## At5g66420, AT5g66420/K1F13_7 in Arabidopsis thaliana

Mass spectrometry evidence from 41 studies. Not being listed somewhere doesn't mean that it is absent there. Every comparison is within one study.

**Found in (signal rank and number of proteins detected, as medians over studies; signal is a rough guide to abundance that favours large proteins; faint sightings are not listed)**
  leaf epidermis: #600 of 3700 (1 study)
  root: #830 of 7100 (4 studies, 610 to 1600)
  leaf epidermis (Arabidopsis thaliana with Fusarium graminearum): #600 of 3600 (1 study)
  leaf trichomes: #400 of 940 (1 study)
  dry seed: #900 of 2800 (1 study)
  seed: #740 of 1400 (3 studies, 430 to 1200)
  shoot: #1900 of 6000 (3 studies, 710 to 1900)
  seedling: #1900 of 4700 (11 studies, middle half 1600 to 2300)
  leaf: #1500 of 2800 (7 studies, 690 to 2000)
  rosette: #1500 of 2500 (3 studies, 1000 to 1800)
  whole plant: #2200 of 4600 (5 studies, 1200 to 5600)
  mature pollen: #2300 of 3700 (1 study)

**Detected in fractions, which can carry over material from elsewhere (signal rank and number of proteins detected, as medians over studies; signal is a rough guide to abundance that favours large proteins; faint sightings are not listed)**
  hypocotyl, cytosol: #600 of 2900 (1 study)
  seed, monosomes: #1100 of 6300 (1 study)
  seed, polysomes: #1200 of 5300 (1 study)
  cell suspension culture, soluble fraction: #1600 of 6000 (1 study)

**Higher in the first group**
  seedlings of Arabidopsis thaliana Col-0 | gun1-101 clpc1 double mutant (20 days) vs wild type (11 days) | quantified only in gun1 clpc1 double (n=3)
  3-day-old Arabidopsis thaliana seedlings | bpg2 mutant with heterozygous uS10c deletion vs wild type | 2.2x (n=3)
  Arabidopsis thaliana Col-0 plants | nitrogen starvation vs control with nitrogen | 1.8x (n=4)
  Arabidopsis thaliana plants | nitrogen starvation vs control with nitrogen, in atg5 knockout | 1.8x (n=4)
  Arabidopsis thaliana plants | nitrogen starvation vs control with nitrogen, in atg7 knockout | 1.9x (n=4)
  Arabidopsis thaliana plants | nitrogen starvation vs control with nitrogen, in atg8 nine-gene mutant | 1.9x (n=4)

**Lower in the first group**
  leaves of 5-week-old Arabidopsis thaliana Col-0 plants | 8 h high light vs normal light | 2.3x (n=4)
  seeds of Arabidopsis thaliana Col-0 | 48 h vs 26 h after imbibition | 2x (n=3)

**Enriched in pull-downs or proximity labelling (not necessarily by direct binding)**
  anti-GFP pull-downs from leaves of adult Arabidopsis thaliana plants inoculated with Pseudomonas syringae pv. tomato DC3000 hrcC- | YFP-RH3 pull-down vs untransformed control, Pst DC3000 hrcC- inoculated | 3.5x (n=3)
  anti-GFP pull-downs from leaves of adult Arabidopsis thaliana plants inoculated with Pseudomonas syringae pv. tomato DC3000 (HopZ1a) | YFP-RH3 pull-down vs untransformed control, Pst DC3000 (HopZ1a) inoculated | 4.5x (n=3)
  affinity purifications from Arabidopsis thaliana seedlings | PAG1 pull-down vs untagged Col-0 control, both with ATP | quantified only in PAG1 +ATP (n=3)
  affinity purifications from Arabidopsis thaliana seedlings | RPT4a pull-down vs untagged Col-0 control, both with ATP | quantified only in RPT4a +ATP (n=3)

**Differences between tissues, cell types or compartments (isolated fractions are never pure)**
  Arabidopsis thaliana | purified trichomes vs trichome-depleted leaf | 4.1x higher (n=4)